**Danio rerio rps9 (Small ribosomal subunit protein uS4)**

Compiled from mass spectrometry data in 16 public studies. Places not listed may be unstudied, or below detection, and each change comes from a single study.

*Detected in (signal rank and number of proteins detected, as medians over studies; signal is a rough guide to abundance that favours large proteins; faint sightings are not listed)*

• gut: rank 34 of 480 (1 study)
• PAC2 cells: rank 210 of 6400 (1 study)
• larva: rank 99 of 1300 (1 study)
• larval trunk: rank 210 of 5700 (1 study)
• endothelial cells: rank 160 of 2000 (1 study)
• liver: rank 220 of 3000 (2 studies, 120 to 320)
• atrium: rank 450 of 5300 (1 study)
• ventricle: rank 450 of 5000 (1 study)
• embryo: rank 310 of 1500 (3 studies, 96 to 400)
• sperm: rank 740 of 4700 (1 study)
• testis: rank 420 of 1100 (1 study)
• heart: rank 470 of 1200 (1 study)
• eye: rank 1100 of 2700 (1 study)
• gastrointestinal tract: rank 900 of 1700 (1 study)

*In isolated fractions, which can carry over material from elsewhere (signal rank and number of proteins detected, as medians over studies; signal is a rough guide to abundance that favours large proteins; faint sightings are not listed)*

• lens, cortex: rank 320 of 1600 (1 study)

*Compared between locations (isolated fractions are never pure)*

• lens nucleus vs lens cortex — lens of adult wild-type AB zebrafish — 1.7× lower (n=3)